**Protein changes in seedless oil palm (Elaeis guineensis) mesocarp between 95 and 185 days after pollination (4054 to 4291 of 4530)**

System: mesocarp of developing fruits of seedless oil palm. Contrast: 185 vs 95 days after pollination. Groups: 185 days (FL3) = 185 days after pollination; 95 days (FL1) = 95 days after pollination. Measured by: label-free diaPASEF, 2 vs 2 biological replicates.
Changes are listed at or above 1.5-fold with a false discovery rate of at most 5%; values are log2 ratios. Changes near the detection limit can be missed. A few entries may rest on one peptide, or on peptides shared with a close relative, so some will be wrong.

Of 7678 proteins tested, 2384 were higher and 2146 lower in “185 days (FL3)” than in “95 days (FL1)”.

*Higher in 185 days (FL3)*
ncbi_105042820 (XP_010918461.1 26S proteasome non-ATPase regulatory subunit 2 homolog A): +0.7, 2/2 agree, q=0.0007; ncbi_105043353 (XP_010919171.1 4-hydroxy-tetrahydrodipicolinate synthase, chloroplastic isoform X1): +0.7, 2/2 agree, q=0.001; ncbi_105061571 (XP_010943967.1 ADP,ATP carrier protein 1, mitochondrial): +0.7, 2/2 agree, q=0.01; ncbi_105060040 (XP_010941923.1 uncharacterized protein LOC105060040): +0.7, 2/2 agree, q=0.008; ncbi_105054133 (XP_010933879.1 tetratricopeptide repeat protein 38): +0.7, 2/2 agree, q=0.007; ncbi_105053565 (XP_010933080.1 ras-related protein RABF1): +0.7, 2/2 agree, q=0.01; ncbi_105038431 (XP_010912545.1 isocitrate dehydrogenase): +0.7, 2/2 agree, q=0.002; ncbi_105042104 (XP_010917507.1 probable peroxygenase 4): +0.7, 2/2 agree, q=0.02; ncbi_105034678: +0.7, 2/2 agree, q=0.009; ncbi_105051734 (XP_010930621.1 tRNA (guanine(10)-N2)-methyltransferase homolog): +0.7, 2/2 agree, q=0.006; ncbi_105057601 (XP_010938554.1 ferredoxin-dependent glutamate synthase, chloroplastic isoform X1): +0.7, 2/2 agree, q=0.004; ncbi_105059908 (XP_010941718.1 fructose-1,6-bisphosphatase 1, chloroplastic): +0.7, 2/2 agree, q=0.003; ncbi_105033367 (XP_010906440.1 thaumatin-like protein): +0.7, 2/2 agree, q=0.02; ncbi_105048037 (XP_019707298.1 crocetin glucosyltransferase, chloroplastic, partial): +0.7, 2/2 agree, q=0.01; ncbi_105060005 (XP_010941853.1 probable N-acetyl-gamma-glutamyl-phosphate reductase, chloroplastic isoform X1): +0.7, 2/2 agree, q=0.005.
ncbi_105060689 (XP_010942794.2 mitochondrial outer membrane protein porin 5): +0.7, 2/2 agree, q=0.002; ncbi_105038032 (XP_010912014.1 polypyrimidine tract-binding protein homolog 3 isoform X1): +0.7, 2/2 agree, q=0.04; ncbi_105045489 (XP_010922084.1 dihydropyrimidinase): +0.7, 2/2 agree, q=0.002; ncbi_105054160 (XP_010933908.2 bifunctional dTDP-4-dehydrorhamnose 3,5-epimerase/dTDP-4-dehydrorhamnose reductase): +0.7, 2/2 agree, q=0.007; ncbi_105057030 (XP_019710423.1 ecotropic viral integration site 5 protein homolog isoform X1): +0.7, 2/2 agree, q=0.008; ncbi_105044537 (XP_010920772.1 putative receptor protein kinase ZmPK1): +0.7, 2/2 agree, q=0.001; ncbi_105060683 (XP_010942782.1 ADP-ribosylation factor-like protein 8a): +0.7, 2/2 agree, q=0.007; ncbi_105058932 (XP_010940318.1 vacuolar protein sorting-associated protein 41 homolog): +0.7, 2/2 agree, q=0.01; ncbi_105040388 (XP_010915193.1 mitogen-activated protein kinase kinase 2 isoform X1): +0.7, 2/2 agree, q=0.009; ncbi_105057102 (XP_010937859.1 arginine--tRNA ligase, cytoplasmic isoform X1): +0.7, 2/2 agree, q=0.001; ncbi_105053244 (XP_010932642.1 probable fructokinase-6, chloroplastic): +0.7, 2/2 agree, q=0.0007; ncbi_105048888 (XP_010926676.1 mitogen-activated protein kinase 10): +0.7, 2/2 agree, q=0.005; ncbi_105043096 (XP_019705834.1 ubiquitin-conjugating enzyme E2 4): +0.7, 2/2 agree, q=0.02; ncbi_105033589 (XP_010906753.1 serine carboxypeptidase-like): +0.7, 2/2 agree, q=0.004; ncbi_105058754 (XP_029124360.1 LOW QUALITY PROTEIN: isoflavone reductase homolog PCBER): +0.7, 2/2 agree, q=0.01.
ncbi_105041395 (XP_010916665.1 AP-4 complex subunit mu): +0.7, 2/2 agree, q=0.02; ncbi_105040449 (XP_010915281.1 WPP domain-interacting tail-anchored protein 1 isoform X1): +0.7, 2/2 agree, q=0.008; ncbi_105050807 (XP_010929274.1 COP9 signalosome complex subunit 5a): +0.7, 2/2 agree, q=0.02; ncbi_105035877 (XP_010909894.1 28 kDa ribonucleoprotein, chloroplastic): +0.7, 2/2 agree, q=0.02; ncbi_105049527 (XP_010927493.1 chaperone protein dnaJ 10 isoform X1): +0.7, 2/2 agree, q=0.001; ncbi_105043725 (XP_010919692.1 palmitoyl-protein thioesterase 1): +0.7, 2/2 agree, q=0.01; ncbi_105049860 (XP_010927937.1 alanine--tRNA ligase): +0.7, 2/2 agree, q=0.002; ncbi_105033346 (XP_010906408.1 protein DGS1, mitochondrial): +0.7, 2/2 agree, q=0.04; ncbi_105060713 (XP_010942824.1 mitotic checkpoint protein BUB3.1): +0.7, 2/2 agree, q=0.05; ncbi_105039842 (XP_010914443.1 ABC transporter C family member 14): +0.7, 2/2 agree, q=0.01; ncbi_105052801 (XP_010932029.2 LOW QUALITY PROTEIN: DEAD-box ATP-dependent RNA helicase 3B, chloroplastic): +0.7, 2/2 agree, q=0.01; ncbi_105049873 (XP_010927952.1 probable protein phosphatase 2C 11): +0.7, 2/2 agree, q=0.02; ncbi_105055246 (XP_010935317.1 alpha-1,3-mannosyl-glycoprotein 2-beta-N-acetylglucosaminyltransferase isoform X1): +0.7, 2/2 agree, q=0.01; ncbi_105046329 (XP_010923189.1 peptidyl-prolyl cis-trans isomerase PASTICCINO1): +0.7, 2/2 agree, q=0.03; ncbi_105054912 (XP_010934857.1 phosphomannomutase): +0.7, 2/2 agree, q=0.03.
ncbi_105036453 (XP_010910522.1 serine/threonine-protein phosphatase BSL1 homolog isoform X1): +0.7, 2/2 agree, q=0.03; ncbi_105042074 (XP_019705135.1 proline--tRNA ligase, cytoplasmic isoform X1): +0.7, 2/2 agree, q=0.03; ncbi_105042525 (XP_010918084.1 ATP-dependent Clp protease proteolytic subunit 4, chloroplastic): +0.7, 2/2 agree, q=0.001; ncbi_105042425 (XP_019704883.1 uncharacterized protein LOC105042425 isoform X1): +0.7, 2/2 agree, q=0.002; ncbi_105048605 (XP_010926255.1 26S proteasome regulatory subunit 7A): +0.7, 2/2 agree, q=0.001; ncbi_105059131 (XP_010940650.1 3-ketoacyl-CoA thiolase 2, peroxisomal): +0.7, 2/2 agree, q=0.0007; ncbi_105033889 (XP_010907163.1 protein PAT1 homolog 1): +0.7, 2/2 agree, q=0.006; ncbi_105056460 (XP_010936967.1 omega-amidase, chloroplastic): +0.7, 2/2 agree, q=0.002; ncbi_105042944 (XP_010918619.1 thioredoxin-like 3-3): +0.7, 2/2 agree, q=0.006; ncbi_105044954 (XP_010921365.1 inactive glucose-6-phosphate 1-dehydrogenase 4, chloroplastic): +0.7, 2/2 agree, q=0.02; ncbi_105052452 (XP_010931565.1 WD repeat-containing protein 55): +0.7, 2/2 agree, q=0.02; ncbi_105043065 (XP_010918781.1 uncharacterized protein LOC105043065): +0.7, 2/2 agree, q=0.03; ncbi_105043647 (XP_010919576.1 uncharacterized protein LOC105043647 isoform X1): +0.7, 2/2 agree, q=0.05; ncbi_105044652 (NP_001306838.1 tetraspanin-3): +0.7, 2/2 agree, q=0.007; ncbi_105050364 (XP_010928641.1 26S proteasome regulatory subunit 4 homolog A): +0.7, 2/2 agree, q=0.001.
ncbi_105037929 (XP_010911863.1 uncharacterized protein LOC105037929): +0.7, 2/2 agree, q=0.01; ncbi_105042301 (XP_010917747.1 protein OBERON 1): +0.7, 2/2 agree, q=0.02; ncbi_105055093 (XP_010935108.1 3-dehydroquinate synthase, chloroplastic): +0.7, 2/2 agree, q=0.001; ncbi_105038129 (XP_010912131.1 PTI1-like tyrosine-protein kinase 1): +0.7, 2/2 agree, q=0.002; ncbi_105036846 (XP_010910878.1 patellin-3 isoform X1): +0.7, 2/2 agree, q=0.0007; ncbi_105039615 (XP_010914125.1 calmodulin-binding protein 60 B): +0.7, 2/2 agree, q=0.04; ncbi_105049214 (XP_010927091.1 phosphatase IMPL1, chloroplastic): +0.7, 2/2 agree, q=0.001; ncbi_105058367 (XP_010939573.1 IST1 homolog): +0.7, 2/2 agree, q=0.006; ncbi_105053949 (XP_010933598.1 ubiquitin carboxyl-terminal hydrolase 3): +0.7, 2/2 agree, q=0.001; ncbi_105039209 (XP_010913587.1 probable acyl-activating enzyme 17, peroxisomal isoform X1): +0.7, 2/2 agree, q=0.003; ncbi_105054613 (XP_010934474.1 cell division protein FtsY homolog, chloroplastic isoform X1): +0.7, 2/2 agree, q=0.009; ncbi_105053422 (XP_010932858.1 histone acetyltransferase GCN5 isoform X1): +0.7, 2/2 agree, q=0.03; ncbi_105040459 (XP_010915294.1 cytokinin riboside 5'-monophosphate phosphoribohydrolase LOG8): +0.7, 2/2 agree, q=0.01; ncbi_105038008 (XP_010911972.1 VAMP-like protein YKT61): +0.7, 2/2 agree, q=0.009; ncbi_105053997 (XP_029123103.1 CCR4-NOT transcription complex subunit 1 isoform X1): +0.7, 2/2 agree, q=0.03.
ncbi_105055394 (XP_019709458.1 dehydrogenase/reductase SDR family member FEY isoform X1): +0.7, 2/2 agree, q=0.03; ncbi_105054796 (XP_010934692.1 ATP-dependent Clp protease proteolytic subunit-related protein 2, chloroplastic isoform X1): +0.7, 2/2 agree, q=0.002; ncbi_105057523 (XP_010938474.1 spermatogenesis-associated protein 20 isoform X1): +0.7, 2/2 agree, q=0.01; ncbi_105042718 (XP_010918319.1 transducin beta-like protein 2): +0.7, 2/2 agree, q=0.02; ncbi_105046779 (XP_010923800.1 probable glutathione S-transferase parA): +0.7, 2/2 agree, q=0.0008; ncbi_105053130 (XP_010932479.1 formate--tetrahydrofolate ligase): +0.7, 2/2 agree, q=0.002; ncbi_105054397 (XP_010934180.1 eukaryotic translation initiation factor 4B3): +0.7, 2/2 agree, q=0.04; ncbi_105045584 (XP_010922234.1 eukaryotic translation initiation factor 3 subunit E): +0.7, 2/2 agree, q=0.007; ncbi_105061389 (XP_010943716.1 monodehydroascorbate reductase 3, cytosolic): +0.7, 2/2 agree, q=0.0008; ncbi_105058496 (XP_010939749.1 universal stress protein PHOS34): +0.7, 2/2 agree, q=0.002; ncbi_105049716 (XP_010927754.1 transmembrane emp24 domain-containing protein p24beta2): +0.7, 2/2 agree, q=0.01; ncbi_105046814 (XP_010923840.1 peptide-N(4)-(N-acetyl-beta-glucosaminyl)asparagine amidase isoform X1): +0.7, 2/2 agree, q=0.02; ncbi_105035312 (XP_010909145.1 probable membrane-associated 30 kDa protein, chloroplastic): +0.7, 2/2 agree, q=0.0009; ncbi_105057876 (XP_010938904.1 chorismate mutase 3, chloroplastic): +0.7, 2/2 agree, q=0.008; ncbi_105032450 (XP_010905207.1 alpha-soluble NSF attachment protein): +0.7, 2/2 agree, q=0.02.
ncbi_105052304 (XP_010931377.1 vacuolar-sorting receptor 1): +0.7, 2/2 agree, q=0.01; ncbi_105050560 (XP_010928939.1 mitochondrial uncoupling protein 1 isoform X1): +0.7, 2/2 agree, q=0.006; ncbi_105050444 (XP_010928767.1 protein BLISTER isoform X1): +0.7, 2/2 agree, q=0.02; ncbi_105058024 (XP_029124195.1 uncharacterized protein LOC105058024): +0.7, 2/2 agree, q=0.009; ncbi_105053909 (XP_010933553.1 gamma-glutamyl peptidase 5 isoform X1): +0.7, 2/2 agree, q=0.02; ncbi_105053946 (XP_010933594.1 GTP-binding protein YPTM2 isoform X1): +0.7, 2/2 agree, q=0.005; ncbi_105057218 (XP_010938036.1 uncharacterized protein LOC105057218): +0.7, 2/2 agree, q=0.02; ncbi_105052477 (XP_010931598.1 protein YIPF5 homolog): +0.7, 2/2 agree, q=0.05; ncbi_105039857 (XP_010914470.1 dormancy-associated protein homolog 3 isoform X1): +0.7, 2/2 agree, q=0.04; ncbi_105039242 (XP_010913625.1 spermine synthase): +0.7, 2/2 agree, q=0.04; ncbi_105059764 (XP_010941493.1 dihydrolipoyl dehydrogenase, mitochondrial): +0.7, 2/2 agree, q=0.001; ncbi_105054220 (XP_010934030.1 V-type proton ATPase subunit d2): +0.7, 2/2 agree, q=0.005; ncbi_105056327 (XP_010936789.1 phosphoribosylglycinamide formyltransferase, chloroplastic): +0.7, 2/2 agree, q=0.004; ncbi_105049084 (XP_010926932.1 probable 3-hydroxyisobutyrate dehydrogenase, mitochondrial isoform X1): +0.7, 2/2 agree, q=0.04; ncbi_105039550 (XP_010914037.1 nudix hydrolase 3): +0.7, 2/2 agree, q=0.003.
ncbi_105049140 (XP_010927007.1 T-complex protein 1 subunit epsilon): +0.7, 2/2 agree, q=0.002; ncbi_105059913 (XP_029116244.1 oxygen-dependent coproporphyrinogen-III oxidase, chloroplastic isoform X1): +0.7, 2/2 agree, q=0.006; ncbi_105060856 (XP_010943009.2 2-hydroxyisoflavanone dehydratase): +0.7, 2/2 agree, q=0.004; ncbi_105051481 (XP_010930258.1 dehydrogenase/reductase SDR family member 7 isoform X1): +0.7, 2/2 agree, q=0.006; ncbi_105058575 (XP_010939840.1 26S proteasome regulatory subunit 7): +0.7, 2/2 agree, q=0.01; ncbi_105041220 (XP_010916390.1 uncharacterized protein LOC105041220 isoform X1): +0.7, 2/2 agree, q=0.004; ncbi_105043031 (XP_010918725.1 mitochondrial inner membrane protease subunit 2 isoform X1): +0.7, 2/2 agree, q=0.01; ncbi_105046422 (XP_010923303.1 plasma membrane ATPase 3): +0.7, 2/2 agree, q=0.0008; ncbi_105059897 (XP_010941698.1 haloacid dehalogenase-like hydrolase domain-containing protein 3): +0.7, 2/2 agree, q=0.02; ncbi_105035408 (XP_010909258.1 DNA repair RAD52-like protein 2, chloroplastic): +0.7, 2/2 agree, q=0.003; ncbi_105059954 (XP_010941799.1 uncharacterized protein LOC105059954 isoform X1): +0.7, 2/2 agree, q=0.01; ncbi_105061381 (XP_010943706.1 golgin candidate 6): +0.7, 2/2 agree, q=0.008; ncbi_105047547 (XP_010924811.1 myosin IB heavy chain isoform X1): +0.7, 2/2 agree, q=0.05; ncbi_105046684 (XP_029120838.1 LOW QUALITY PROTEIN: chorismate mutase 3, chloroplastic): +0.7, 2/2 agree, q=0.005.

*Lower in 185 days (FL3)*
ncbi_105032758 (XP_010905612.1 uncharacterized protein LOC105032758): -0.7, 2/2 agree, q=0.007; ncbi_105047901 (XP_019707073.1 LOW QUALITY PROTEIN: FRIGIDA-like protein 4a): -0.7, 2/2 agree, q=0.006; ncbi_12079401 (YP_006073115.1 photosystem I assembly protein Ycf4): -0.7, 2/2 agree, q=0.03; ncbi_105049340 (XP_010927264.1 zinc finger CCCH domain-containing protein 40): -0.7, 2/2 agree, q=0.006; ncbi_105058060 (XP_010939143.1 eukaryotic translation initiation factor 6-2): -0.7, 2/2 agree, q=0.002; ncbi_105043311 (XP_019705755.2 probable polygalacturonase): -0.7, 2/2 agree, q=0.007; ncbi_105036871 (XP_010910896.1 40S ribosomal protein S7): -0.7, 2/2 agree, q=0.002; ncbi_105042532 (XP_010918091.1 60S ribosomal protein L13-1): -0.7, 2/2 agree, q=0.0007; ncbi_105055488 (XP_010935625.1 splicing factor 3B subunit 2): -0.7, 2/2 agree, q=0.007; ncbi_105050488 (XP_010928836.1 30S ribosomal protein 2, chloroplastic): -0.7, 2/2 agree, q=0.002; ncbi_109505526 (XP_019704081.1 nuclear pore complex protein NUP35): -0.7, 2/2 agree, q=0.04; ncbi_105035599 (XP_010909501.1 E3 ubiquitin-protein ligase AIRP2 isoform X1): -0.7, 2/2 agree, q=0.006; ncbi_105050564 (XP_029122066.1 cytosolic enolase 3 isoform X1): -0.7, 2/2 agree, q=0.01; ncbi_105041333 (XP_010916561.1 pinin): -0.7, 2/2 agree, q=0.03; ncbi_105051372 (XP_010930075.1 succinate dehydrogenase subunit 5, mitochondrial isoform X1): -0.7, 2/2 agree, q=0.0007; ncbi_105042469 (XP_010918003.1 aspartic proteinase NANA, chloroplast): -0.7, 2/2 agree, q=0.004; ncbi_105059307 (AEZ00900.1 putative RNA recognition motif-containing protein, partial): -0.7, 2/2 agree, q=0.0008; ncbi_105037158 (XP_010911153.2 cysteine-rich receptor-like protein kinase 6): -0.7, 2/2 agree, q=0.04; ncbi_105049781 (XP_010927869.1 40S ribosomal protein S18): -0.7, 2/2 agree, q=0.01.
ncbi_105044575 (XP_010920813.1 LOW QUALITY PROTEIN: mitochondrial succinate-fumarate transporter 1-like): -0.7, 2/2 agree, q=0.007; ncbi_105041366 (XP_010916615.1 uncharacterized protein LOC105041366 isoform X1): -0.7, 2/2 agree, q=0.02; ncbi_105041193 (XP_010916353.1 tetraketide alpha-pyrone reductase 2 isoform X1): -0.7, 2/2 agree, q=0.009; ncbi_105058201 (XP_010939360.1 thioredoxin-like protein AAED1, chloroplastic): -0.7, 2/2 agree, q=0.04; ncbi_105054662 (XP_010934539.1 glucan endo-1,3-beta-glucosidase 4 isoform X1): -0.7, 2/2 agree, q=0.01; ncbi_105058092 (XP_010939185.1 putative G3BP-like protein): -0.7, 2/2 agree, q=0.005; ncbi_105041930 (XP_010917302.1 40S ribosomal protein S6): -0.7, 2/2 agree, q=0.0007; ncbi_105060487 (XP_010942517.1 nuclear transcription factor Y subunit C-6): -0.7, 2/2 agree, q=0.003; ncbi_105036827 (XP_010910862.1 FT-interacting protein 3): -0.7, 2/2 agree, q=0.01; ncbi_105042666 (XP_010918267.1 cancer-related nucleoside-triphosphatase homolog): -0.7, 2/2 agree, q=0.01; ncbi_105057283 (XP_010938158.1 nuclear pore complex protein NUP214 isoform X1): -0.7, 2/2 agree, q=0.01; ncbi_105052431 (XP_010931534.1 gamma carbonic anhydrase 1, mitochondrial): -0.7, 2/2 agree, q=0.006; ncbi_105035798 (XP_010909800.1 nucleolin 2): -0.7, 2/2 agree, q=0.002; ncbi_105044445 (XP_010920650.1 glutathione hydrolase 3): -0.7, 2/2 agree, q=0.01; ncbi_105041200 (XP_010916365.1 alpha-xylosidase 1): -0.7, 2/2 agree, q=0.0007; ncbi_105047285 (XP_010924448.1 profilin-2): -0.7, 2/2 agree, q=0.005; ncbi_105052608 (XP_029122720.1 probable prefoldin subunit 3 isoform X1): -0.7, 2/2 agree, q=0.02; ncbi_105038119 (XP_029118327.1 nicotinamidase 1): -0.7, 2/2 agree, q=0.03; ncbi_105058160 (XP_010939300.1 diacylglycerol kinase 1 isoform X1): -0.7, 2/2 agree, q=0.02.
ncbi_105043308 (XP_010919111.1 28 kDa heat- and acid-stable phosphoprotein isoform X1): -0.7, 2/2 agree, q=0.01; ncbi_105041050 (XP_010916177.1 probable inactive receptor kinase At2g26730): -0.7, 2/2 agree, q=0.005; ncbi_105045188 (XP_010921666.1 protein pleiotropic regulatory locus 1): -0.7, 2/2 agree, q=0.007; ncbi_105043927 (XP_010919958.1 transcription factor MYC2): -0.7, 2/2 agree, q=0.01; ncbi_105055723 (XP_010935972.1 uncharacterized protein LOC105055723): -0.7, 2/2 agree, q=0.03; ncbi_105057869 (XP_010938891.1 peptide methionine sulfoxide reductase B3, chloroplastic): -0.7, 2/2 agree, q=0.004; ncbi_105035972 (XP_010909990.1 probable zinc metalloprotease EGY1, chloroplastic isoform X1): -0.7, 2/2 agree, q=0.02; ncbi_105054085 (XP_010933792.1 uncharacterized protein LOC105054085): -0.7, 2/2 agree, q=0.04; ncbi_109506465 (XP_019709589.1 mediator of RNA polymerase II transcription subunit 15a-like): -0.7, 2/2 agree, q=0.02; ncbi_105045260 (XP_010921785.1 universal stress protein A-like protein isoform X1): -0.7, 2/2 agree, q=0.0007; ncbi_105058106 (XP_029124209.1 probable 6-phosphogluconolactonase 2 isoform X1): -0.7, 2/2 agree, q=0.009; ncbi_105038252 (XP_010912298.1 signal recognition particle 54 kDa protein, chloroplastic): -0.7, 2/2 agree, q=0.009; ncbi_105059479 (XP_010941080.1 heat shock protein 83): -0.7, 2/2 agree, q=0.0008; ncbi_105058200 (XP_010939359.1 uncharacterized protein LOC105058200): -0.7, 2/2 agree, q=0.01; ncbi_105055701 (XP_010935931.1 NADH dehydrogenase [ubiquinone] 1 alpha subcomplex subunit 13-B): -0.7, 2/2 agree, q=0.008; ncbi_105056426 (XP_010936919.1 RAN GTPase-activating protein 1): -0.7, 2/2 agree, q=0.001; ncbi_105057613 (XP_019710184.1 protein LONG AFTER FAR-RED 3 isoform X1): -0.7, 2/2 agree, q=0.01; ncbi_105036964 (XP_010910981.1 LOW QUALITY PROTEIN: IN2-2 protein-like, partial): -0.7, 2/2 agree, q=0.01; ncbi_105040863 (XP_010915890.1 probable lactoylglutathione lyase, chloroplastic): -0.7, 2/2 agree, q=0.001.
ncbi_105044641 (XP_010920908.1 LOW QUALITY PROTEIN: uncharacterized protein LOC105044641): -0.7, 2/2 agree, q=0.03; ncbi_105051883 (XP_010930830.1 fructose-bisphosphate aldolase, chloroplastic): -0.7, 2/2 agree, q=0.001; ncbi_105044672 (XP_029120274.1 uncharacterized protein YKR070W isoform X1): -0.7, 2/2 agree, q=0.03; ncbi_105043323 (XP_010919131.1 DUF21 domain-containing protein At2g14520): -0.7, 2/2 agree, q=0.04; ncbi_105040585 (XP_010915476.1 LOW QUALITY PROTEIN: berberine bridge enzyme-like 15): -0.7, 2/2 agree, q=0.01; ncbi_105044036 (XP_010920113.1 glycerate dehydrogenase): -0.7, 2/2 agree, q=0.002; ncbi_105050413 (XP_010928713.1 mediator of RNA polymerase II transcription subunit 8): -0.7, 2/2 agree, q=0.02; ncbi_105054872 (XP_010934802.1 LYR motif-containing protein At3g19508): -0.7, 2/2 agree, q=0.02; ncbi_105049554 (XP_010927536.1 eukaryotic translation initiation factor 4B1): -0.7, 2/2 agree, q=0.02; ncbi_105033550 (XP_010904648.1 protein LSD1 isoform X2): -0.7, 2/2 agree, q=0.02; ncbi_109506518 (XP_019709974.1 formin-like protein 16): -0.7, 2/2 agree, q=0.006; ncbi_105035754 (XP_010909743.1 glycine--tRNA ligase, mitochondrial 1): -0.7, 2/2 agree, q=0.02; ncbi_105056968 (XP_010937672.1 THO complex subunit 4A): -0.7, 2/2 agree, q=0.009; ncbi_105032925 (XP_010905822.1 60S ribosomal protein L14-1 isoform X1): -0.7, 2/2 agree, q=0.001; ncbi_105035455 (XP_010909320.1 thioredoxin-like protein CXXS1): -0.7, 2/2 agree, q=0.03; ncbi_105060152 (XP_029119179.1 uncharacterized protein LOC105060152 isoform X1): -0.7, 2/2 agree, q=0.008; ncbi_105048713 (XP_010926433.2 vacuolar protein sorting-associated protein 9A): -0.7, 2/2 agree, q=0.03; ncbi_105046469 (XP_010923369.1 uncharacterized protein LOC105046469): -0.7, 2/2 agree, q=0.001; ncbi_105050622 (XP_010929010.2 small nuclear ribonucleoprotein SmD1a isoform X1): -0.7, 2/2 agree, q=0.04.
ncbi_105038995 (XP_010913254.1 uncharacterized protein LOC105038995): -0.7, 2/2 agree, q=0.02; ncbi_105044411 (XP_010920596.1 DEAD-box ATP-dependent RNA helicase 35): -0.7, 2/2 agree, q=0.02; ncbi_105039240 (XP_010913620.1 small nuclear ribonucleoprotein E isoform X1): -0.7, 2/2 agree, q=0.004; ncbi_105057809 (XP_010938815.1 eukaryotic translation initiation factor 5A): -0.7, 2/2 agree, q=0.0008; ncbi_105036108 (XP_010910150.1 translocase of chloroplast 159, chloroplastic): -0.7, 2/2 agree, q=0.02; ncbi_105039559 (XP_010914053.1 mitochondrial adenine nucleotide transporter ADNT1): -0.7, 2/2 agree, q=0.03; ncbi_105052660 (XP_010931859.1 lactoylglutathione lyase): -0.7, 2/2 agree, q=0.002; ncbi_105060161 (XP_010942073.1 uncharacterized protein LOC105060161): -0.7, 2/2 agree, q=0.0008; ncbi_105035340 (XP_010909191.1 uncharacterized protein LOC105035340 isoform X1): -0.7, 2/2 agree, q=0.003; ncbi_105042966 (XP_010918651.1 protein TRI1): -0.7, 2/2 agree, q=0.009; ncbi_105036105 (XP_010910148.1 polyphenol oxidase, chloroplastic): -0.7, 2/2 agree, q=0.002; ncbi_105041406 (XP_010916678.1 protein CutA 1, chloroplastic): -0.7, 2/2 agree, q=0.0009; ncbi_105037938 (XP_029118301.1 G-type lectin S-receptor-like serine/threonine-protein kinase At1g34300): -0.7, 2/2 agree, q=0.03; ncbi_105051961 (XP_010930924.1 uncharacterized protein LOC105051961): -0.7, 2/2 agree, q=0.02; ncbi_105039566 (XP_010914059.1 tetraspanin-8): -0.7, 2/2 agree, q=0.02; ncbi_105058230 (XP_029124241.1 uncharacterized protein LOC105058230 isoform X1): -0.7, 2/2 agree, q=0.003; ncbi_105046804 (XP_010923831.1 uncharacterized protein LOC105046804): -0.7, 2/2 agree, q=0.009; ncbi_105059841 (XP_029116285.1 serine/threonine-protein phosphatase BSL3 isoform X1): -0.7, 2/2 agree, q=0.02; ncbi_105050038 (XP_010928196.1 ubiquitin-conjugating enzyme E2-17 kDa isoform X1): -0.7, 2/2 agree, q=0.0008.
ncbi_105043219 (XP_010918989.2 UTP:RNA uridylyltransferase 1): -0.7, 2/2 agree, q=0.02; ncbi_105052963 (XP_010932251.1 eukaryotic translation initiation factor 4B1): -0.7, 2/2 agree, q=0.006; ncbi_105040848 (XP_010915873.1 chaperone protein ClpB1): -0.7, 2/2 agree, q=0.002; ncbi_105055679 (XP_010935901.1 malate dehydrogenase, cytoplasmic): -0.7, 2/2 agree, q=0.002; ncbi_105047594 (XP_010924885.1 UBP1-associated protein 2C): -0.7, 2/2 agree, q=0.006; ncbi_105052512 (XP_010931645.1 uncharacterized protein LOC105052512): -0.7, 2/2 agree, q=0.04; ncbi_105049205 (XP_010927076.1 ubiquitin carboxyl-terminal hydrolase 2): -0.7, 2/2 agree, q=0.04; ncbi_105061081 (XP_010943337.1 cytochrome c oxidase subunit 6a, mitochondrial): -0.7, 2/2 agree, q=0.002; ncbi_105035881 (XP_010909897.1 ankyrin repeat domain-containing protein 2A isoform X1): -0.7, 2/2 agree, q=0.002; ncbi_105050298 (XP_010928559.1 uncharacterized protein LOC105050298): -0.7, 2/2 agree, q=0.01; ncbi_105052651 (XP_010931839.1 peroxisome biogenesis protein 22 isoform X1): -0.7, 2/2 agree, q=0.02; ncbi_105045131 (XP_010921588.1 protein TPR1 isoform X1): -0.7, 2/2 agree, q=0.007; ncbi_105052346 (XP_010931424.1 vacuolar protein sorting-associated protein 32 homolog 2 isoform X1): -0.7, 2/2 agree, q=0.04; ncbi_105060748 (XP_010942879.1 heterogeneous nuclear ribonucleoprotein 1): -0.7, 2/2 agree, q=0.002; ncbi_105051477 (XP_010930251.1 ER membrane protein complex subunit 10): -0.7, 2/2 agree, q=0.02; ncbi_105060819 (XP_010942953.1 SH3 domain-containing protein 2 isoform X1): -0.7, 2/2 agree, q=0.02; ncbi_105040675 (XP_010915657.1 transcriptional corepressor LEUNIG isoform X1): -0.7, 2/2 agree, q=0.04; ncbi_105044216 (XP_010920344.1 LOW QUALITY PROTEIN: non-lysosomal glucosylceramidase-like): -0.7, 2/2 agree, q=0.03; ncbi_105043313 (XP_010919114.1 50S ribosomal protein L5, chloroplastic): -0.7, 2/2 agree, q=0.01.
ncbi_105033443 (XP_010906564.1 PI-PLC X domain-containing protein At5g67130): -0.7, 2/2 agree, q=0.03; ncbi_105047184 (XP_010924299.2 aspartic proteinase oryzasin-1): -0.7, 2/2 agree, q=0.001; ncbi_105060929 (XP_010943121.2 aminoacylase-1 isoform X1): -0.7, 2/2 agree, q=0.0009; ncbi_105054982 (XP_010934966.1 uncharacterized protein LOC105054982 isoform X1): -0.7, 2/2 agree, q=0.02; ncbi_105045149 (XP_010921619.1 sucrose synthase 4): -0.6, 2/2 agree, q=0.003.